## ZFP82 – Zinc finger protein 82 homolog, Homo sapiens [Q8N141]

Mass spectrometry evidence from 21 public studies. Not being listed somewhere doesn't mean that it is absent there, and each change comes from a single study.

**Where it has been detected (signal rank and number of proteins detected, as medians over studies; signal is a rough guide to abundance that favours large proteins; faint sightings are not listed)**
• MEG-01 cells [no. 3100 of 7400 (1 study)]
• adrenal gland [no. 3500 of 6300 (1 study)]
• iPSC-derived midbrain progenitor cells [no. 3700 of 6700 (1 study)]
• induced pluripotent stem cells [no. 5300 of 8000 (3 studies, 4600 to 5500)]
• SEM cells [no. 5700 of 8100 (1 study)]
• kidney tubular epithelial cells [no. 6100 of 9200 (1 study)]
• embryonic stem cells [no. 6100 of 9000 (1 study)]
• iPSC-derived cardiomyocytes [no. 7200 of 11000 (1 study)]
• HEK293 cells [no. 7500 of 11000 (1 study)]

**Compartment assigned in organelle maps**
• nucleus [NCI-H1975 cells, NCI-H2009 cells, NCI-H727 cells]

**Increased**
• human hiPSC-derived Ngn2-induced neurons vs human hiPSCs; Ngn2-induced neurons (18 days) vs hiPSCs: 3.7-fold (n=2)
• human induced pluripotent stem cells 201B7 vs human dermal fibroblasts HDF1388 in culture; iPSC 201B7 vs parental dermal fibroblasts: 2.3-fold (n=3)
• human Jurkat T cells; activation for 18 h vs unstimulated: 1.8-fold (n=3)
• early-stage non-small cell lung cancer tumours; large cell neuroendocrine carcinoma vs adenocarcinoma: 1.5-fold (n=10)

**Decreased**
• embryoid bodies differentiated from human HS980 embryonic stem cells vs human HS980 embryonic stem cells; embryoid body differentiation vs undifferentiated stem cells: 1.4-fold (n=3)
• human KOLF2.1J iPSCs differentiated into neurons in culture; day 10 of neuronal differentiation vs undifferentiated iPSCs: 1.9-fold (n=5)
• human KOLF2.1J iPSCs differentiated into neurons in culture; day 14 of neuronal differentiation vs undifferentiated iPSCs: 2.3-fold (n=5)
• human KOLF2.1J iPSCs differentiated into neurons in culture; day 21 of neuronal differentiation vs undifferentiated iPSCs: 2.4-fold (n=5)
• human OCI-Ly18 diffuse large B cell lymphoma cells; EZH2 inhibitor vs DMSO: 1.7-fold (n=4)
• human OCI-Ly18 diffuse large B cell lymphoma cells; DOT1L inhibitor plus EZH2 inhibitor vs DMSO: 1.9-fold (n=4)
• human PaTu-8988T pancreatic cancer cells; 5 uM brequinar (24 h) vs DMSO: 1.4-fold (n=3)

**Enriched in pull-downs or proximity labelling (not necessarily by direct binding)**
• engineered vascular tissues (fibrin-based 3D hydrogels) from primary human aortic smooth muscle cells, deglycosylated; guanidine-extracted ECM-enriched fraction vs tissue lysis buffer soluble fraction: 8.9-fold (n=7)
• anti-FLAG pull-downs from human Flp-In T-REx HEK293 cells inducibly expressing V5-FLAG-tagged GCase or empty vector; L444P GCase pull-down vs empty vector control: 3.4-fold (n=2)
• streptavidin pull-downs of biotinylated proteins from human HEK293 Flp-In T-REx cells expressing FLAG-TurboID constructs; full-length RNPS1-TurboID vs NLS-TurboID control: quantified only in RNPS1 full-length (n=4)